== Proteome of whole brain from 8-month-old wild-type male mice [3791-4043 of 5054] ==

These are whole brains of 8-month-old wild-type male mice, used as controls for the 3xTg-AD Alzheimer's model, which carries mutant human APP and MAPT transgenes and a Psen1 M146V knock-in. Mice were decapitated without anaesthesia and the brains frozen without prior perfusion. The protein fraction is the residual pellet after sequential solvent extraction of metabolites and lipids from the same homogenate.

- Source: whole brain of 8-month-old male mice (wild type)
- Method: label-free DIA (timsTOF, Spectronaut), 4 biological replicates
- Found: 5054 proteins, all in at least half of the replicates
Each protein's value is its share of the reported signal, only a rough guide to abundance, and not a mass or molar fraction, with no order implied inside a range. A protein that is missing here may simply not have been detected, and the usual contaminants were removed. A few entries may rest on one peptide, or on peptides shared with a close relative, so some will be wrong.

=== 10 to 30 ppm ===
- Abhd3
- Abl2
- Ablim3
- Acox3
- Acsl5
- Adcy8
- Adgrb2
- Aftph
- Agps
- Alpl
- Amt
- Angel2
- Ankib1
- Ankmy2
- Anxa1
- Apba2
- Arhgdib
- Arhgef10
- Arhgef18
- B2m
- Bag4
- Bcas2
- Bid
- Borcs7
- Bsdc1
- C1qb
- C2cd4c
- Ca7
- Cacng8
- Camlg
- Cc2d1b
- Ccdc28a
- Ccdc9
- Cd59a
- Cdc23
- Cdh11
- Cdk14
- Cetn2
- Clcn3
- Cmtm4
- Cnpy3
- Cnst
- Coa7
- Col6a1
- Commd5
- Coq10a
- Cpsf2
- Cptp
- Cr1l
- Crot
- Csnk1e
- Ctbp2
- Ctnna3
- Ctsz
- Cuedc2
- Cutc
- Dao
- Dcaf8
- Dcun1d2
- Dhps
- Dhrs7
- Dmxl1
- Dnajc9
- Edc3
- Edf1
- Eif2b2
- Eif2b4
- Eif3m
- Emc2
- Fam171b
- Fam234b
- Fam3c
- Fbll1
- Fbln5
- Flrt2
- Fmnl3
- Fmr1
- Fubp3
- Fuom
- Gabra6
- Galk2
- Gar1
- Gatad2b
- Gatc
- Gcat
- Get4
- Glrb
- Golph3
- Gpc4
- Gpr37
- Grip2
- Grm4
- Hars2
- Hemk2
- Herc2
- Hlcs
- Hs1bp3
- Hspa13
- Htatsf1
- Il1rap
- Iqcb1
- Jakmip2
- Jph3
- Kcnd3
- Kcnj6
- Krt8
- Lamp1
- Lemd3
- Lgmn
- Lhpp
- Limk1
- Lims1
- Lsm14a
- Lsm14b
- Lsm2
- Lyn
- Mapda
- Mavs
- Mdga2
- Mesd
- Mettl7a1
- Mical1
- Mid1ip1
- Mien1
- Mindy2
- Mmaa
- Mms19
- Mrpl10
- Mrpl23
- Mrpl9
- Mrps31
- Mrps5
- Mrps7
- Mta3
- Mtmr6
- Mtnd4
- Mtrex
- Mydgf
- Myl9
- Nacad
- Nav1
- Ncbp1
- Ndel1
- Nek7
- Ngb
- Npc2
- Npl
- Nrp2
- Nt5e
- Ntng1
- Nubpl
- Nudcd2
- Nup58
- Nxf1
- Ogfr
- Osbpl10
- Osbpl9
- Otud7b
- P2rx7
- Paf1
- Paox
- Pbxip1
- Pcdh19
- Pde6d
- Pex14
- Pex19
- Pfkfb2
- Pgap1
- Phkg1
- Pik3r2
- Pip4p1
- Plgrkt
- Plppr3
- Polr1c
- Ppfia1
- Ppp1r16a
- Prmt3
- Ptpn1
- Ptprm
- QNG1
- R3hdm2
- Rab3ip
- Rab8a
- Rabepk
- Rabggtb
- Ramac
- Rapgef1
- Rars2
- Rasgrp2
- Rbm10
- Reep1
- Rgs12
- Rmnd1
- Rnf31
- Rnps1
- Rpl32
- RtcA
- Rtf1
- Rwdd4
- Scn3b
- Sco1
- Sco2
- Scoc
- Scrg1
- Sdk2
- Sec11a
- Sec63
- Selenom
- Sf3a2
- Sf3b5
- Skic2
- Slc12a4
- Slc23a2
- Slc25a42
- Slc39a6
- Slirp
- Snf8
- Sntb1
- Snx18
- Spast
- Spred2
- Spryd4
- Srprb
- Ssu72
- Stat5b
- Stx17
- Sun1
- Supt6h
- Sytl2
- Tab1
- Tbc1d10a
- Tcf25
- Tenm1
- Thoc2
- Tmed5
- Tmed7
- Tmem132a
- Tmem177
- Trp53i11
- Tubgcp4
- Txndc9
- Ube2h
- Ubxn2b
- Ugt8
- Usp39
- Vasp
- Vldlr
- Vps37c
- Vps41
- Wars2
- Wdr45b
- Zbtb8os
- Znf638